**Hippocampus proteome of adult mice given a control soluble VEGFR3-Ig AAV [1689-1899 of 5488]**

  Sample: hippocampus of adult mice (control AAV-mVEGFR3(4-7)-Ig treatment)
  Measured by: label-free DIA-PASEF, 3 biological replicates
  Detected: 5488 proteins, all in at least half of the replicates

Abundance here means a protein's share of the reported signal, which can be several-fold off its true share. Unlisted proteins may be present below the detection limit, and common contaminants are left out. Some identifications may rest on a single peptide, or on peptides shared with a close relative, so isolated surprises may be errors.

| rank | symbol | description | abundance (ppm) |
| --- | --- | --- | --- |
| 1689 | Aimp2 | Aminoacyl tRNA synthase complex-interacting multifunctional protein 2 | 110 |
| 1690 | Dnajc8 | DnaJ homolog subfamily C member 8 | 110 |
| 1691 | Arfip2 | Arfaptin-2 | 110 |
| 1692 | Rac3 | Ras-related C3 botulinum toxin substrate 3 | 110 |
| 1693 | C1qa | Complement C1q subcomponent subunit A | 110 |
| 1694 | Dpp3 | Dipeptidyl peptidase 3 | 110 |
| 1695 | Tagln2 | Transgelin-2 | 110 |
| 1696 | Unc13a | Protein unc-13 homolog A | 110 |
| 1697 | Arf4 | ADP-ribosylation factor 4 | 110 |
| 1698 | Suclg2 | Succinate--CoA ligase [GDP-forming] subunit beta, mitochondrial | 100 |
| 1699 | Rap1gap | Rap1 GTPase-activating protein 1 | 100 |
| 1700 | Ift22 | Intraflagellar transport protein 22 homolog | 100 |
| 1701 | Mccc2 | Methylcrotonoyl-CoA carboxylase beta chain, mitochondrial | 100 |
| 1702 | Pmm1 | Phosphomannomutase 1 | 100 |
| 1703 | Exoc7 | Exocyst complex component 7 | 100 |
| 1704 | Psmd1 | 26S proteasome non-ATPase regulatory subunit 1 | 100 |
| 1705 | Kiaa1671 | Uncharacterized protein KIAA1671 | 100 |
| 1706 | Slk | STE20-like serine/threonine-protein kinase | 100 |
| 1707 | Lypla2 | Acyl-protein thioesterase 2 | 100 |
| 1708 | Tubb1/Tubb4b/Tubb5/… | Tubulin beta-1 chain | 100 |
| 1709 | Dtd1 | D-aminoacyl-tRNA deacylase 1 | 100 |
| 1710 | Pycr2 | Pyrroline-5-carboxylate reductase 2 | 100 |
| 1711 | Mtfr1l | Mitochondrial fission regulator 1-like | 100 |
| 1712 | Stxbp5 | Syntaxin-binding protein 5 | 100 |
| 1713 | Dynll2 | Dynein light chain 2, cytoplasmic | 100 |
| 1714 | Nadk2 | NAD kinase 2, mitochondrial | 100 |
| 1715 | Nudcd3 | NudC domain-containing protein 3 | 100 |
| 1716 | Fn3k | Fructosamine-3-kinase | 100 |
| 1717 | Plaa | Phospholipase A-2-activating protein | 100 |
| 1718 | Mtap | S-methyl-5'-thioadenosine phosphorylase | 100 |
| 1719 | Lamp1 | Lysosome-associated membrane glycoprotein 1 | 100 |
| 1720 | Kcnma1 | Calcium-activated potassium channel subunit alpha-1 | 100 |
| 1721 | Tln1 | Talin-1 | 100 |
| 1722 | Ranbp2 | E3 SUMO-protein ligase RanBP2 | 100 |
| 1723 | Sord | Sorbitol dehydrogenase | 100 |
| 1724 | Cdc42ep4 | Cdc42 effector protein 4 | 100 |
| 1725 | Isoc1 | Isochorismatase domain-containing protein 1 | 100 |
| 1726 | Stxbp6 | Syntaxin-binding protein 6 | 100 |
| 1727 | Tnfaip8l3 | Tumor necrosis factor alpha-induced protein 8-like protein 3 | 100 |
| 1728 | Rab21 | Ras-related protein Rab-21 | 100 |
| 1729 | Atp2b4 | Plasma membrane calcium-transporting ATPase 4 | 100 |
| 1730 | Cyb5a | Cytochrome b5 | 100 |
| 1731 | Snx4 | Sorting nexin-4 | 100 |
| 1732 | Glrx5 | Glutaredoxin-related protein 5, mitochondrial | 100 |
| 1733 | Mtnd1 | NADH-ubiquinone oxidoreductase chain 1 | 100 |
| 1734 | Shisa4 | Protein shisa-4 | 100 |
| 1735 | Nid1 | Nidogen-1 | 100 |
| 1736 | Arl8a | ADP-ribosylation factor-like protein 8A | 100 |
| 1737 | Prnp | Major prion protein | 100 |
| 1738 | Arl15 | ADP-ribosylation factor-like protein 15 | 100 |
| 1739 | Gspt1 | Eukaryotic peptide chain release factor GTP-binding subunit ERF3A | 100 |
| 1740 | Ampd2 | AMP deaminase 2 | 100 |
| 1741 | Hook3 | Protein Hook homolog 3 | 100 |
| 1742 | Vps13c | Intermembrane lipid transfer protein VPS13C | 100 |
| 1743 | Dpp10 | Inactive dipeptidyl peptidase 10 | 100 |
| 1744 | Pde6d | Retinal rod rhodopsin-sensitive cGMP 3',5'-cyclic phosphodiesterase subunit delta | 100 |
| 1745 | Rab11fip5 | Rab11 family-interacting protein 5 | 100 |
| 1746 | Coq9 | Ubiquinone biosynthesis protein COQ9, mitochondrial | 100 |
| 1747 | Acyp2 | Acylphosphatase-2 | 100 |
| 1748 | Ube3a | Ubiquitin-protein ligase E3A | 100 |
| 1749 | Haghl | Hydroxyacylglutathione hydrolase-like protein | 100 |
| 1750 | Fxyd7 | FXYD domain-containing ion transport regulator 7 | 100 |
| 1751 | Srrm2 | Serine/arginine repetitive matrix protein 2 | 100 |
| 1752 | Picalm | Phosphatidylinositol-binding clathrin assembly protein | 100 |
| 1753 | Gpx1 | Glutathione peroxidase 1 | 100 |
| 1754 | Sf1 | Splicing factor 1 | 100 |
| 1755 | Bag5 | BAG family molecular chaperone regulator 5 | 100 |
| 1756 | Arhgef12 | Rho guanine nucleotide exchange factor 12 | 100 |
| 1757 | Gad2 | Glutamate decarboxylase 2 | 100 |
| 1758 | Nomo1 | BOS complex subunit NOMO1 | 100 |
| 1759 | Ppp1r2 | Protein phosphatase inhibitor 2 | 100 |
| 1760 | Paics | Bifunctional phosphoribosylaminoimidazole carboxylase/phosphoribosylaminoimidazole succinocarboxamide synthetase | 100 |
| 1761 | Ubxn6 | UBX domain-containing protein 6 | 100 |
| 1762 | Hint3 | Adenosine 5'-monophosphoramidase HINT3 | 100 |
| 1763 | Gps1 | COP9 signalosome complex subunit 1 | 100 |
| 1764 | Rasgrf2 | Ras-specific guanine nucleotide-releasing factor 2 | 100 |
| 1765 | Upf1 | Regulator of nonsense transcripts 1 | 100 |
| 1766 | Gabrg2 | Gamma-aminobutyric acid receptor subunit gamma-2 | 100 |
| 1767 | Efr3b | Protein EFR3 homolog B | 100 |
| 1768 | Eppk1/Plec | Epiplakin | 100 |
| 1769 | Kif3a | Kinesin-like protein KIF3A | 100 |
| 1770 | Myh11 | Myosin-11 | 100 |
| 1771 | Irgq | Immunity-related GTPase family Q protein | 100 |
| 1772 | Prmt5 | Protein arginine N-methyltransferase 5 | 99 |
| 1773 | Arl2 | ADP-ribosylation factor-like protein 2 | 99 |
| 1774 | Gsr | Glutathione reductase, mitochondrial | 99 |
| 1775 | Plcxd3 | PI-PLC X domain-containing protein 3 | 99 |
| 1776 | Eif3g | Eukaryotic translation initiation factor 3 subunit G | 99 |
| 1777 | Sparcl1 | SPARC-like protein 1 | 99 |
| 1778 | Prune1 | Exopolyphosphatase PRUNE1 | 99 |
| 1779 | Iars1 | Isoleucine--tRNA ligase, cytoplasmic | 99 |
| 1780 | Get4 | Golgi to ER traffic protein 4 homolog | 99 |
| 1781 | Mff | Mitochondrial fission factor | 99 |
| 1782 | Srsf9 | Serine/arginine-rich splicing factor 9 | 99 |
| 1783 | Iqsec3 | IQ motif and SEC7 domain-containing protein 3 | 98 |
| 1784 | G3bp1 | Ras GTPase-activating protein-binding protein 1 | 98 |
| 1785 | Sec13 | Protein SEC13 homolog | 98 |
| 1786 | Slc7a5 | Large neutral amino acids transporter small subunit 1 | 98 |
| 1787 | Asah1 | Acid ceramidase | 98 |
| 1788 | Ppp1r12a | Protein phosphatase 1 regulatory subunit 12A | 98 |
| 1789 | Eif2b4 | Translation initiation factor eIF2B subunit delta | 98 |
| 1790 | Tars3 | Threonine--tRNA ligase 2, cytoplasmic | 98 |
| 1791 | Glg1 | Golgi apparatus protein 1 | 98 |
| 1792 | Kalrn | Kalirin | 98 |
| 1793 | Pfdn6 | Prefoldin subunit 6 | 98 |
| 1794 | Pcyox1 | Prenylcysteine oxidase 1 | 98 |
| 1795 | Hars1 | Histidine--tRNA ligase, cytoplasmic | 98 |
| 1796 | Dock4 | Dedicator of cytokinesis protein 4 | 98 |
| 1797 | Plxna4 | Plexin-A4 | 98 |
| 1798 | Tomm34 | Mitochondrial import receptor subunit TOM34 | 98 |
| 1799 | Clip1 | CAP-Gly domain-containing linker protein 1 | 98 |
| 1800 | Copg1 | Coatomer subunit gamma-1 | 98 |
| 1801 | Vwa5a | von Willebrand factor A domain-containing protein 5A | 98 |
| 1802 | Tom1 | Target of Myb1 membrane trafficking protein | 97 |
| 1803 | Cryl1 | Lambda-crystallin homolog | 97 |
| 1804 | Fam169a | Soluble lamin-associated protein of 75 kDa | 97 |
| 1805 | Farsb | Phenylalanine--tRNA ligase beta subunit | 97 |
| 1806 | Cep170 | Centrosomal protein of 170 kDa | 97 |
| 1807 | Gabra2 | Gamma-aminobutyric acid receptor subunit alpha-2 | 97 |
| 1808 | Lnpep | Leucyl-cystinyl aminopeptidase | 97 |
| 1809 | H2az1/H2az2 | Histone H2A.Z | 97 |
| 1810 | Hk3 | Hexokinase-3 | 97 |
| 1811 | Rnf214 | RING finger protein 214 | 97 |
| 1812 | Gnai3 | Guanine nucleotide-binding protein G(i) subunit alpha-3 | 97 |
| 1813 | Echdc1 | Ethylmalonyl-CoA decarboxylase | 97 |
| 1814 | Ptpn23 | Tyrosine-protein phosphatase non-receptor type 23 | 97 |
| 1815 | Jam3 | Junctional adhesion molecule C | 97 |
| 1816 | Phpt1 | 14 kDa phosphohistidine phosphatase | 97 |
| 1817 | Fam114a1 | Protein Noxp20 | 96 |
| 1818 | Tprg1l | Tumor protein p63-regulated gene 1-like protein | 96 |
| 1819 | Pkp4 | Plakophilin-4 | 96 |
| 1820 | Capn5 | Calpain-5 | 96 |
| 1821 | Ttc7b | Tetratricopeptide repeat protein 7B | 96 |
| 1822 | Tsnax | Translin-associated protein X | 96 |
| 1823 | Fgf1 | Fibroblast growth factor 1 | 96 |
| 1824 | Api5 | Apoptosis inhibitor 5 | 96 |
| 1825 | Cacng8 | Voltage-dependent calcium channel gamma-8 subunit | 96 |
| 1826 | Fhit | Bis(5'-adenosyl)-triphosphatase | 96 |
| 1827 | Ubap2l | Ubiquitin-associated protein 2-like | 96 |
| 1828 | Nol3 | Nucleolar protein 3 | 96 |
| 1829 | Rps23 | Small ribosomal subunit protein uS12 | 95 |
| 1830 | Gclc | Glutamate--cysteine ligase catalytic subunit | 95 |
| 1831 | Eftud2 | 116 kDa U5 small nuclear ribonucleoprotein component | 95 |
| 1832 | Relch | RAB11-binding protein RELCH | 95 |
| 1833 | Katnal1 | Katanin p60 ATPase-containing subunit A-like 1 | 95 |
| 1834 | Rab35 | Ras-related protein Rab-35 | 95 |
| 1835 | Gng3 | Guanine nucleotide-binding protein G(I)/G(S)/G(O) subunit gamma-3 | 95 |
| 1836 | Rcc2 | Protein RCC2 | 95 |
| 1837 | Grm3 | Metabotropic glutamate receptor 3 | 95 |
| 1838 | Rab27b | Ras-related protein Rab-27B | 95 |
| 1839 | Hspb1 | Heat shock protein beta-1 | 95 |
| 1840 | Amer2 | APC membrane recruitment protein 2 | 95 |
| 1841 | Scai | Protein SCAI | 95 |
| 1842 | Rgs6 | Regulator of G-protein signaling 6 | 95 |
| 1843 | Slc27a4 | Long-chain fatty acid transport protein 4 | 95 |
| 1844 | Snph | Syntaphilin | 95 |
| 1845 | Eif3d | Eukaryotic translation initiation factor 3 subunit D | 95 |
| 1846 | Tspan2 | Tetraspanin-2 | 94 |
| 1847 | Htatsf1 | 17S U2 SnRNP complex component HTATSF1 | 94 |
| 1848 | Coq6 | Ubiquinone biosynthesis monooxygenase COQ6, mitochondrial | 94 |
| 1849 | Ilf3 | Interleukin enhancer-binding factor 3 | 94 |
| 1850 | Snta1 | Alpha-1-syntrophin | 94 |
| 1851 | Cfap418 | Cilia- and flagella-associated protein 418 | 94 |
| 1852 | Ntrk3 | NT-3 growth factor receptor | 94 |
| 1853 | Gfus | GDP-L-fucose synthase | 94 |
| 1854 | Homer2 | Homer protein homolog 2 | 94 |
| 1855 | Eny2 | Transcription and mRNA export factor ENY2 | 94 |
| 1856 | Wbp2 | WW domain-binding protein 2 | 94 |
| 1857 | Ubqln4 | Ubiquilin-4 | 94 |
| 1858 | Znf512 | Zinc finger protein 512 | 94 |
| 1859 | Tra2b | Transformer-2 protein homolog beta | 94 |
| 1860 | Chmp4b | Charged multivesicular body protein 4b | 94 |
| 1861 | Ctnnd1 | Catenin delta-1 | 94 |
| 1862 | Dagla | Diacylglycerol lipase-alpha | 94 |
| 1863 | Arl1 | ADP-ribosylation factor-like protein 1 | 94 |
| 1864 | Itpr1 | Inositol 1,4,5-trisphosphate-gated calcium channel ITPR1 | 94 |
| 1865 | Acan | Aggrecan core protein | 93 |
| 1866 | Dhodh | Dihydroorotate dehydrogenase (quinone), mitochondrial | 93 |
| 1867 | Plppr4 | Phospholipid phosphatase-related protein type 4 | 93 |
| 1868 | Rps4x | Small ribosomal subunit protein eS4 | 93 |
| 1869 | Magoh/Magohb | Protein mago nashi homolog | 93 |
| 1870 | Osbpl1a | Oxysterol-binding protein-related protein 1 | 93 |
| 1871 | Eea1 | Early endosome antigen 1 | 93 |
| 1872 | Acp6 | Lysophosphatidic acid phosphatase type 6 | 93 |
| 1873 | Hmgcl | Hydroxymethylglutaryl-CoA lyase, mitochondrial | 93 |
| 1874 | Sco1 | Protein SCO1 homolog, mitochondrial | 93 |
| 1875 | Fam171b | Protein FAM171B | 92 |
| 1876 | Cyria | CYFIP-related Rac1 interactor A | 92 |
| 1877 | Bcas3 | BCAS3 microtubule associated cell migration factor | 92 |
| 1878 | Rap1gap2 | Rap1 GTPase-activating protein 2 | 92 |
| 1879 | Cope | Coatomer subunit epsilon | 92 |
| 1880 | Lin7a | Protein lin-7 homolog A | 92 |
| 1881 | Fam241b | Protein FAM241B | 92 |
| 1882 | Hnrnpll | Heterogeneous nuclear ribonucleoprotein L-like | 92 |
| 1883 | Slc6a11 | Sodium- and chloride-dependent GABA transporter 3 | 92 |
| 1884 | Eif3i | Eukaryotic translation initiation factor 3 subunit I | 92 |
| 1885 | Gabbr2 | Gamma-aminobutyric acid type B receptor subunit 2 | 92 |
| 1886 | Uchl5 | Ubiquitin carboxyl-terminal hydrolase isozyme L5 | 91 |
| 1887 | Copb1 | Coatomer subunit beta | 91 |
| 1888 | Tmem35a | Novel acetylcholine receptor chaperone | 91 |
| 1889 | Lnpk | Endoplasmic reticulum junction formation protein lunapark | 91 |
| 1890 | Stambp | STAM-binding protein | 91 |
| 1891 | Ctnnd2 | Catenin delta-2 | 91 |
| 1892 | Usp4 | Ubiquitin carboxyl-terminal hydrolase 4 | 91 |
| 1893 | Mmab | Corrinoid adenosyltransferase MMAB | 91 |
| 1894 | Cnbp | CCHC-type zinc finger nucleic acid binding protein | 91 |
| 1895 | Nagk | N-acetyl-D-glucosamine kinase | 91 |
| 1896 | Dip2a | Disco-interacting protein 2 homolog A | 91 |
| 1897 | Bcs1l | Mitochondrial chaperone BCS1 | 91 |
| 1898 | Borcs5 | BLOC-1-related complex subunit 5 | 91 |
| 1899 | Nova2 | RNA-binding protein Nova-2 | 91 |